deoD – Purine nucleoside phosphorylase DeoD-type in Proteus mirabilis

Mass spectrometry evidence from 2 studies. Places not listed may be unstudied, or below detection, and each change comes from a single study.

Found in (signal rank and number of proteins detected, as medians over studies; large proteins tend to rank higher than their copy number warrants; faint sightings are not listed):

  biofilm (Proteus mirabilis with Escherichia coli with Enterococcus faecalis) — no. 220 of 5700 (1 study)
  biofilm (Proteus mirabilis with Escherichia coli) — no. 220 of 5300 (1 study)
  biofilm (Proteus mirabilis with Enterococcus faecalis) — no. 290 of 5000 (1 study)
  cultured cells — no. 340 of 1700 (1 study)